Title: Rattus norvegicus B4galt5 (Beta-1,4-galactosyltransferase) [A0A0G2K3K5]

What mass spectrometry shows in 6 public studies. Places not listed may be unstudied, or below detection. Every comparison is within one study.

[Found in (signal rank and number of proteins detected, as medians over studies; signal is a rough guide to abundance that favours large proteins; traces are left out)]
submandibular gland — no. 480 of 4700 (1 study)
bone marrow mesenchymal stromal cells — no. 3000 of 7300 (1 study)
INS-1E cells — no. 4500 of 10000 (1 study)
neurointermediate lobe of pituitary — no. 5000 of 7800 (1 study)

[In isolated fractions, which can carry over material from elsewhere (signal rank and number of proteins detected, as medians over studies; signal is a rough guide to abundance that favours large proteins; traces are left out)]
INS-1E cells, nucleus — no. 2400 of 9300 (1 study)

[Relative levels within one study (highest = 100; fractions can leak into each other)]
fractions of INS-1E cells: nucleus 100, membranes 58, whole 35

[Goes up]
hippocampus of 8.5-month-old male rats; NHE6 knockout vs wild type: 1.4x (n=7)

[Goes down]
membrane-enriched fraction of rat L6 myoblast cell line differentiated into myotubes; 3 days of differentiation vs undifferentiated myoblasts: 1.5x (n=3)
membrane-enriched fraction of rat L6 myoblast cell line differentiated into myotubes; 7-day myotubes vs undifferentiated myoblasts: 2x (n=3)

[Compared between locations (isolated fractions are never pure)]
Rattus norvegicus INS-1E cells; nucleus vs total lysate: 2.7x higher (n=3)